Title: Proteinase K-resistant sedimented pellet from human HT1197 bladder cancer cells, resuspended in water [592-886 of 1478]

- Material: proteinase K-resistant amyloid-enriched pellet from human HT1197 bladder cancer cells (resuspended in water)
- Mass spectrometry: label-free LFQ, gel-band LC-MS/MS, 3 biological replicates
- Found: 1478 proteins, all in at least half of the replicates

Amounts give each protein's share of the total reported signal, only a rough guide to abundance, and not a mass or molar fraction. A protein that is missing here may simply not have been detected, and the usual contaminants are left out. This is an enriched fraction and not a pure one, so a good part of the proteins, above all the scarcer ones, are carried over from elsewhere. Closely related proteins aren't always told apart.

592. SEPTIN2, Septin-2 [0.021%]
593. GPAA1, GPI-anchor transamidase component GPAA1 [0.021%]
594. LBR, Delta(14)-sterol reductase LBR [0.021%]
595. SNRPN/SNRPB, Small nuclear ribonucleoprotein-associated protein N [0.021%]
596. SLC17A5, Sialin [0.021%]
597. ACOT9, Acyl-coenzyme A thioesterase 9, mitochondrial [0.021%]
598. RASA1, Ras GTPase-activating protein 1 [0.021%]
599. RRAS2/RRAS, Ras-related protein R-Ras2 [0.021%]
600. AP1B1, AP-1 complex subunit beta-1 [0.021%]
601. TARDBP, TAR DNA-binding protein 43 [0.021%]
602. ASCC3, Activating signal cointegrator 1 complex subunit 3 [0.021%]
603. ABCF3, ATP-binding cassette sub-family F member 3 [0.021%]
604. RPL19, Large ribosomal subunit protein eL19 [0.021%]
605. TBC1D15, TBC1 domain family member 15 [0.021%]
606. TIMP3, Metalloproteinase inhibitor 3 [0.02%]
607. PSMA3, Proteasome subunit alpha type-3 [0.02%]
608. SCARB2, Lysosome membrane protein 2 [0.02%]
609. ABCD3, ATP-binding cassette sub-family D member 3 [0.02%]
610. IDH3B, Isocitrate dehydrogenase [NAD] subunit beta, mitochondrial [0.02%]
611. KRT19, Keratin, type I cytoskeletal 19 [0.02%]
612. ALDH7A1, Alpha-aminoadipic semialdehyde dehydrogenase [0.02%]
613. PSME4, Proteasome activator complex subunit 4 [0.02%]
614. SNRPD3, Small nuclear ribonucleoprotein Sm D3 [0.02%]
615. LAMP2, Lysosome-associated membrane glycoprotein 2 [0.02%]
616. PPP6R3, Serine/threonine-protein phosphatase 6 regulatory subunit 3 [0.02%]
617. STS, Steryl-sulfatase [0.02%]
618. LAMTOR3, Ragulator complex protein LAMTOR3 [0.02%]
619. PEG10, Retrotransposon-derived protein PEG10 [0.02%]
620. RAB10, Ras-related protein Rab-10 [0.02%]
621. COLGALT1, Procollagen galactosyltransferase 1 [0.02%]
622. IDH2, Isocitrate dehydrogenase [NADP], mitochondrial [0.02%]
623. SMS, Spermine synthase [0.02%]
624. TMEM63A, Mechanosensitive cation channel TMEM63A [0.02%]
625. ERGIC1, Endoplasmic reticulum-Golgi intermediate compartment protein 1 [0.02%]
626. NAPRT, Nicotinate phosphoribosyltransferase [0.02%]
627. PMVK, Phosphomevalonate kinase [0.02%]
628. MRPL19, Large ribosomal subunit protein bL19m [0.019%]
629. THEM6, Protein THEM6 [0.019%]
630. PRKACB, cAMP-dependent protein kinase catalytic subunit beta [0.019%]
631. ORMDL2, ORM1-like protein 2 [0.019%]
632. WASHC4, WASH complex subunit 4 [0.019%]
633. AKTIP, AKT-interacting protein [0.019%]
634. FAF2, FAS-associated factor 2 [0.019%]
635. PSMD14, 26S proteasome non-ATPase regulatory subunit 14 [0.019%]
636. MON2, Protein MON2 homolog [0.019%]
637. MMS19, MMS19 nucleotide excision repair protein homolog [0.019%]
638. PSMA7/PSMA8, Proteasome subunit alpha type-7 [0.019%]
639. RPLP2, Large ribosomal subunit protein P2 [0.019%]
640. PSMA1, Proteasome subunit alpha type-1 [0.019%]
641. MYL12A/MYL12B, Myosin regulatory light chain 12A [0.019%]
642. PCID2, PCI domain-containing protein 2 [0.019%]
643. MYBBP1A, Myb-binding protein 1A [0.019%]
644. SRM, Spermidine synthase [0.018%]
645. POR, NADPH--cytochrome P450 reductase [0.018%]
646. IGF2BP2, Insulin-like growth factor 2 mRNA-binding protein 2 [0.018%]
647. TP53I3, Quinone oxidoreductase PIG3 [0.018%]
648. KRT8, Keratin, type II cytoskeletal 8 [0.018%]
649. NCEH1, Neutral cholesterol ester hydrolase 1 [0.018%]
650. HNRNPA0, Heterogeneous nuclear ribonucleoprotein A0 [0.018%]
651. STT3B, Dolichyl-diphosphooligosaccharide--protein glycosyltransferase subunit STT3B [0.018%]
652. SNX4, Sorting nexin-4 [0.018%]
653. CFL1, Cofilin-1 [0.018%]
654. RRAGC/RRAGD, Ras-related GTP-binding protein C [0.018%]
655. SRSF7, Serine/arginine-rich splicing factor 7 [0.018%]
656. NUDT21, Cleavage and polyadenylation specificity factor subunit 5 [0.018%]
657. RDX/MSN, Radixin [0.018%]
658. TUT7, Terminal uridylyltransferase 7 [0.018%]
659. EPHA2, Ephrin type-A receptor 2 [0.017%]
660. SERPINB6, Serpin B6 [0.017%]
661. CAPZB, F-actin-capping protein subunit beta [0.017%]
662. DDX39B, Spliceosome RNA helicase DDX39B [0.017%]
663. NCLN, BOS complex subunit NCLN [0.017%]
664. SUCLA2, Succinate--CoA ligase [ADP-forming] subunit beta, mitochondrial [0.017%]
665. SEL1L, Protein sel-1 homolog 1 [0.017%]
666. EFTUD2, 116 kDa U5 small nuclear ribonucleoprotein component [0.017%]
667. CAPN1, Calpain-1 catalytic subunit [0.017%]
668. AHSA1, Activator of 90 kDa heat shock protein ATPase homolog 1 [0.017%]
669. GSTO1, Glutathione S-transferase omega-1 [0.017%]
670. DPAGT1, UDP-N-acetylglucosamine--dolichyl-phosphate N-acetylglucosaminephosphotransferase [0.017%]
671. PLOD1, Procollagen-lysine,2-oxoglutarate 5-dioxygenase 1 [0.017%]
672. MRPL21, Large ribosomal subunit protein bL21m [0.017%]
673. PPME1, Protein phosphatase methylesterase 1 [0.017%]
674. SRPK1, SRSF protein kinase 1 [0.017%]
675. HNRNPM, Heterogeneous nuclear ribonucleoprotein M [0.017%]
676. PPP4R1, Serine/threonine-protein phosphatase 4 regulatory subunit 1 [0.017%]
677. EIF2B4, Translation initiation factor eIF2B subunit delta [0.017%]
678. PPP2R2A/PPP2R2D, Serine/threonine-protein phosphatase 2A 55 kDa regulatory subunit B alpha isoform [0.017%]
679. TMCO1, Calcium load-activated calcium channel [0.016%]
680. PSMA5, Proteasome subunit alpha type-5 [0.016%]
681. NELFB, Negative elongation factor B [0.016%]
682. ITGA2, Integrin alpha-2 [0.016%]
683. CPNE8/CPNE9/CPNE5, Copine-8 [0.016%]
684. SQLE, Squalene monooxygenase [0.016%]
685. TMEM41B, Transmembrane protein 41B [0.016%]
686. ARMT1, Damage-control phosphatase ARMT1 [0.016%]
687. CS, Citrate synthase, mitochondrial [0.016%]
688. ATP2B4, Plasma membrane calcium-transporting ATPase 4 [0.016%]
689. SPNS1, Protein spinster homolog 1 [0.016%]
690. HSPA8/HSPA2, Heat shock cognate 71 kDa protein [0.016%]
691. PIGU, GPI-anchor transamidase component PIGU [0.016%]
692. KPNA2, Importin subunit alpha-1 [0.016%]
693. HEATR5B, HEAT repeat-containing protein 5B [0.016%]
694. OSBPL11, Oxysterol-binding protein-related protein 11 [0.016%]
695. P2RX4, P2X purinoceptor 4 [0.016%]
696. DNAJA1, DnaJ homolog subfamily A member 1 [0.016%]
697. RTN3, Reticulon-3 [0.016%]
698. FMNL2/FMNL3, Formin-like protein 2 [0.016%]
699. RARS2, Probable arginine--tRNA ligase, mitochondrial [0.016%]
700. TOR1B, Torsin-1B [0.016%]
701. ATP6AP1, V-type proton ATPase subunit S1 [0.016%]
702. SFXN1, Sideroflexin-1 [0.016%]
703. IDH3A, Isocitrate dehydrogenase [NAD] subunit alpha, mitochondrial [0.015%]
704. TELO2, Telomere length regulation protein TEL2 homolog [0.015%]
705. OPA1, Dynamin-like GTPase OPA1, mitochondrial [0.015%]
706. RPS6KA4, Ribosomal protein S6 kinase alpha-4 [0.015%]
707. PI4KA, Phosphatidylinositol 4-kinase alpha [0.015%]
708. PDS5A, Sister chromatid cohesion protein PDS5 homolog A [0.015%]
709. SNRNP70, U1 small nuclear ribonucleoprotein 70 kDa [0.015%]
710. HSPB1, Heat shock protein beta-1 [0.015%]
711. SND1, Staphylococcal nuclease domain-containing protein 1 [0.015%]
712. TBC1D17, TBC1 domain family member 17 [0.015%]
713. SNX27, Sorting nexin-27 [0.015%]
714. NUP93, Nuclear pore complex protein Nup93 [0.015%]
715. PTBP3, Polypyrimidine tract-binding protein 3 [0.015%]
716. UAP1, UDP-N-acetylhexosamine pyrophosphorylase [0.015%]
717. MRI1, Methylthioribose-1-phosphate isomerase [0.015%]
718. MPDU1, Mannose-P-dolichol utilization defect 1 protein [0.015%]
719. EIF2B1, Translation initiation factor eIF2B subunit alpha [0.015%]
720. NUP107, Nuclear pore complex protein Nup107 [0.015%]
721. RRAGA/RRAGB, Ras-related GTP-binding protein A [0.015%]
722. UBE2D2/UBE2D3/UBE2D4/…, Ubiquitin-conjugating enzyme E2 D2 [0.015%]
723. SRPRA, Signal recognition particle receptor subunit alpha [0.014%]
724. SNRPB2, U2 small nuclear ribonucleoprotein B'' [0.014%]
725. NDUFB4, NADH dehydrogenase [ubiquinone] 1 beta subcomplex subunit 4 [0.014%]
726. ASS1, Argininosuccinate synthase [0.014%]
727. PDXDC1/PDXDC2P, Pyridoxal-dependent decarboxylase domain-containing protein 1 [0.014%]
728. RNH1, Ribonuclease inhibitor [0.014%]
729. CEMIP2, Cell surface hyaluronidase CEMIP2 [0.014%]
730. CSNK1A1/CSNK1A1L, Casein kinase I isoform alpha [0.014%]
731. AIMP2, Aminoacyl tRNA synthase complex-interacting multifunctional protein 2 [0.014%]
732. HNRNPH1/HNRNPH2, Heterogeneous nuclear ribonucleoprotein H [0.014%]
733. DGKA, Diacylglycerol kinase alpha [0.014%]
734. GSN, Gelsolin [0.014%]
735. RAB3GAP2, Rab3 GTPase-activating protein non-catalytic subunit [0.014%]
736. RPS27L/RPS27, Ribosomal protein eS27-like [0.014%]
737. PNPLA6, Patatin-like phospholipase domain-containing protein 6 [0.014%]
738. SNRPA1, U2 small nuclear ribonucleoprotein A' [0.014%]
739. NAGK, N-acetyl-D-glucosamine kinase [0.014%]
740. TMEM70, Transmembrane protein 70, mitochondrial [0.014%]
741. VPS13C, Intermembrane lipid transfer protein VPS13C [0.014%]
742. ITCH/WWP1, E3 ubiquitin-protein ligase Itchy homolog [0.014%]
743. RNF213, E3 ubiquitin-protein ligase RNF213 [0.014%]
744. TIMM44, Mitochondrial import inner membrane translocase subunit TIM44 [0.014%]
745. RPS4Y2, Small ribosomal subunit protein eS4, Y isoform 2 [0.014%]
746. ARHGEF1, Rho guanine nucleotide exchange factor 1 [0.014%]
747. PTDSS1, Phosphatidylserine synthase 1 [0.014%]
748. NEDD4, E3 ubiquitin-protein ligase NEDD4 [0.014%]
749. MT-ND4, NADH-ubiquinone oxidoreductase chain 4 [0.014%]
750. HADHB, Trifunctional enzyme subunit beta, mitochondrial [0.014%]
751. RABGGTA, Geranylgeranyl transferase type-2 subunit alpha [0.014%]
752. HSD17B10, 3-hydroxyacyl-CoA dehydrogenase type-2 [0.014%]
753. RPTOR, Regulatory-associated protein of mTOR [0.014%]
754. OVCA2, Esterase OVCA2 [0.013%]
755. COPZ1, Coatomer subunit zeta-1 [0.013%]
756. UGGT1/UGGT2, UDP-glucose:glycoprotein glucosyltransferase 1 [0.013%]
757. ANP32E, Acidic leucine-rich nuclear phosphoprotein 32 family member E [0.013%]
758. TCAF1, TRPM8 channel-associated factor 1 [0.013%]
759. PSMD5, 26S proteasome non-ATPase regulatory subunit 5 [0.013%]
760. CDS1, Phosphatidate cytidylyltransferase 1 [0.013%]
761. PPCDC, Phosphopantothenoylcysteine decarboxylase [0.013%]
762. MCM4, DNA replication licensing factor MCM4 [0.013%]
763. TBC1D2, TBC1 domain family member 2A [0.013%]
764. SCFD1, Sec1 family domain-containing protein 1 [0.013%]
765. ARHGEF2, Rho guanine nucleotide exchange factor 2 [0.013%]
766. HACD3, Very-long-chain (3R)-3-hydroxyacyl-CoA dehydratase 3 [0.013%]
767. DOLPP1, Dolichyldiphosphatase 1 [0.013%]
768. CLUH, Clustered mitochondria protein homolog [0.013%]
769. GARS1, Glycine--tRNA ligase [0.013%]
770. WLS, Protein wntless homolog [0.013%]
771. UBE3C, Ubiquitin-protein ligase E3C [0.013%]
772. HSDL1, Inactive hydroxysteroid dehydrogenase-like protein 1 [0.013%]
773. SLC11A2, Natural resistance-associated macrophage protein 2 [0.013%]
774. ARFGEF2, Brefeldin A-inhibited guanine nucleotide-exchange protein 2 [0.013%]
775. EARS2, Nondiscriminating glutamyl-tRNA synthetase EARS2, mitochondrial [0.013%]
776. ATP11A, Phospholipid-transporting ATPase IH [0.013%]
777. VPS26A, Vacuolar protein sorting-associated protein 26A [0.013%]
778. YIF1A, Protein YIF1A [0.012%]
779. VAC14, Protein VAC14 homolog [0.012%]
780. SCD, Stearoyl-CoA desaturase [0.012%]
781. HSD17B7, 3-keto-steroid reductase/17-beta-hydroxysteroid dehydrogenase 7 [0.012%]
782. ANXA7, Annexin A7 [0.012%]
783. ALDH4A1, Delta-1-pyrroline-5-carboxylate dehydrogenase, mitochondrial [0.012%]
784. MAGT1, Dolichyl-diphosphooligosaccharide--protein glycosyltransferase subunit MAGT1 [0.012%]
785. OGFR, Opioid growth factor receptor [0.012%]
786. DENND1A, DENN domain-containing protein 1A [0.012%]
787. UPF2, Regulator of nonsense transcripts 2 [0.012%]
788. USP24, Ubiquitin carboxyl-terminal hydrolase 24 [0.012%]
789. USP10, Ubiquitin carboxyl-terminal hydrolase 10 [0.012%]
790. OSBPL9, Oxysterol-binding protein-related protein 9 [0.012%]
791. ARHGAP1, Rho GTPase-activating protein 1 [0.012%]
792. XAB2, Pre-mRNA-splicing factor SYF1 [0.012%]
793. KDSR, 3-ketodihydrosphingosine reductase [0.012%]
794. PXMP4, Peroxisomal membrane protein 4 [0.012%]
795. DNAJA2, DnaJ homolog subfamily A member 2 [0.012%]
796. MTCH2, Mitochondrial carrier homolog 2 [0.012%]
797. SNX8, Sorting nexin-8 [0.012%]
798. ACO1, Cytoplasmic aconitate hydratase [0.012%]
799. SEC22B, Vesicle-trafficking protein SEC22b [0.012%]
800. UBA1, Ubiquitin-like modifier-activating enzyme 1 [0.012%]
801. IDI1, Isopentenyl-diphosphate Delta-isomerase 1 [0.012%]
802. FN1, Fibronectin [0.012%]
803. PSMA4, Proteasome subunit alpha type-4 [0.012%]
804. PLSCR1, Phospholipid scramblase 1 [0.011%]
805. TRAP1, Heat shock protein 75 kDa, mitochondrial [0.011%]
806. SPCS2, Signal peptidase complex subunit 2 [0.011%]
807. NELFCD, Negative elongation factor C/D [0.011%]
808. PYCR3, Pyrroline-5-carboxylate reductase 3 [0.011%]
809. ACTR10, Actin-related protein 10 [0.011%]
810. NUP133, Nuclear pore complex protein Nup133 [0.011%]
811. PRKAG1, 5'-AMP-activated protein kinase subunit gamma-1 [0.011%]
812. FRYL, Protein furry homolog-like [0.011%]
813. RTL8B, Retrotransposon Gag-like protein 8B [0.011%]
814. DOCK5, Dedicator of cytokinesis protein 5 [0.011%]
815. RPS15, Small ribosomal subunit protein uS19 [0.011%]
816. TMEM245, Transmembrane protein 245 [0.011%]
817. ACOX3, Peroxisomal acyl-coenzyme A oxidase 3 [0.011%]
818. RECQL, ATP-dependent DNA helicase Q1 [0.011%]
819. NUDT16, U8 snoRNA-decapping enzyme [0.011%]
820. AGO2/AGO3/AGO1/…, Protein argonaute-2 [0.011%]
821. PAIP1, Polyadenylate-binding protein-interacting protein 1 [0.011%]
822. RUVBL1, RuvB-like 1 [0.011%]
823. PPP3CB/PPP3CA, Serine/threonine-protein phosphatase 2B catalytic subunit beta isoform [0.011%]
824. ZW10, Centromere/kinetochore protein zw10 homolog [0.011%]
825. STRIP2/STRIP1, Striatin-interacting protein 2 [0.011%]
826. FSCN1, Fascin [0.011%]
827. PRDX3, Thioredoxin-dependent peroxide reductase, mitochondrial [0.011%]
828. IFIT1, Antiviral innate immune response effector IFIT1 [0.011%]
829. NOP56, Nucleolar protein 56 [0.011%]
830. PSMA2, Proteasome subunit alpha type-2 [0.011%]
831. DPYSL2, Dihydropyrimidinase-related protein 2 [0.011%]
832. FOCAD, Focadhesin [0.011%]
833. H2AC6/H2AC25/H2AC4/…, Histone H2A type 1-C [0.011%]
834. UBE2Z, Ubiquitin-conjugating enzyme E2 Z [0.01%]
835. DHX29, ATP-dependent RNA helicase DHX29 [0.01%]
836. SLC35B2, Adenosine 3'-phospho 5'-phosphosulfate transporter 1 [0.01%]
837. H1-10, Histone H1.10 [0.01%]
838. CAVIN1, Caveolae-associated protein 1 [0.01%]
839. NCL, Nucleolin [0.01%]
840. MTOR, Serine/threonine-protein kinase mTOR [0.01%]
841. GLMN, Glomulin [0.01%]
842. EPS8L2, Epidermal growth factor receptor kinase substrate 8-like protein 2 [0.01%]
843. PRDX4, Peroxiredoxin-4 [0.01%]
844. UBA2, SUMO-activating enzyme subunit 2 [0.01%]
845. DSP, Desmoplakin [0.01%]
846. BYSL, Bystin [0.01%]
847. RCE1, CAAX prenyl protease 2 [0.01%]
848. PARVA/PARVB, Alpha-parvin [0.01%]
849. DOP1B, Protein DOP1B [0.01%]
850. KDELR1, ER lumen protein-retaining receptor 1 [0.01%]
851. PSMD7, 26S proteasome non-ATPase regulatory subunit 7 [0.01%]
852. AGL, Glycogen debranching enzyme [0.01%]
853. DYNC1LI2, Cytoplasmic dynein 1 light intermediate chain 2 [0.01%]
854. PPP1CB, Serine/threonine-protein phosphatase PP1-beta catalytic subunit [0.01%]
855. PSMB5, Proteasome subunit beta type-5 [0.01%]
856. PIGT, GPI-anchor transamidase component PIGT [0.01%]
857. SPTLC3, Serine palmitoyltransferase 3 [0.01%]
858. FAR1, Fatty acyl-CoA reductase 1 [0.01%]
859. SRSF3, Serine/arginine-rich splicing factor 3 [0.0099%]
860. UBA3, NEDD8-activating enzyme E1 catalytic subunit [0.0098%]
861. HNRNPU, Heterogeneous nuclear ribonucleoprotein U [0.0098%]
862. GLB1, Beta-galactosidase [0.0098%]
863. STOM, Stomatin [0.0097%]
864. LRBA, Lipopolysaccharide-responsive and beige-like anchor protein [0.0097%]
865. PTPA, Serine/threonine-protein phosphatase 2A activator [0.0097%]
866. SOAT1, Sterol O-acyltransferase 1 [0.0097%]
867. DAP3, Small ribosomal subunit protein mS29 [0.0096%]
868. MRPS2, Small ribosomal subunit protein uS2m [0.0096%]
869. PDCD6, Programmed cell death protein 6 [0.0095%]
870. YWHAH, 14-3-3 protein eta [0.0095%]
871. TRIO, Triple functional domain protein [0.0095%]
872. NUP160, Nuclear pore complex protein Nup160 [0.0095%]
873. CYP2S1, Cytochrome P450 2S1 [0.0094%]
874. TPP1, Tripeptidyl-peptidase 1 [0.0094%]
875. TMEM38B, Trimeric intracellular cation channel type B [0.0094%]
876. ADRM1, Proteasomal ubiquitin receptor ADRM1 [0.0094%]
877. MAD2L1, Mitotic spindle assembly checkpoint protein MAD2A [0.0094%]
878. PIGK, GPI-anchor transamidase [0.0093%]
879. PAPOLA/PAPOLB, Poly(A) polymerase alpha [0.0093%]
880. PRPSAP1, Phosphoribosyl pyrophosphate synthase-associated protein 1 [0.0093%]
881. NAE1, NEDD8-activating enzyme E1 regulatory subunit [0.0093%]
882. SAMD9, Sterile alpha motif domain-containing protein 9 [0.0092%]
883. ABCF2, ATP-binding cassette sub-family F member 2 [0.0092%]
884. IGF2BP3, Insulin-like growth factor 2 mRNA-binding protein 3 [0.0091%]
885. CTPS2, CTP synthase 2 [0.0091%]
886. UPF1, Regulator of nonsense transcripts 1 [0.0091%]